## Drosophila melanogaster BEST:GH25016 (RE42475p)

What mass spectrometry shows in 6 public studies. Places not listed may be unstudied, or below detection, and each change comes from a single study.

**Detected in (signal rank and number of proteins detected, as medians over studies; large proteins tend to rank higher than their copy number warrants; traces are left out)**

- prepupa: #760 of 6900 (1 study)
- head: #720 of 5300 (3 studies, 630 to 1000)
- larva: #810 of 5100 (2 studies, 730 to 880)
- female reproductive tract: #1100 of 1700 (1 study)